# APx1-Cytosolic Ascorbate Peroxidase (B6TM55), Zea mays

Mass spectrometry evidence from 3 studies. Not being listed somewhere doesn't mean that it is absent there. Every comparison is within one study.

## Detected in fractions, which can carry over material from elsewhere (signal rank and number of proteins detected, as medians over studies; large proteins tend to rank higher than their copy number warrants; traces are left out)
- root, soluble fraction [rank 1 of 1100 (1 study)]
- root apoplast, apoplastic fluid [rank 20 of 1200 (1 study)]

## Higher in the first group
- drought (10 days) vs well-watered, in inbred B73 [RuBisCO-depleted leaf extracts of maize inbred B73]: 4.7x (n=3)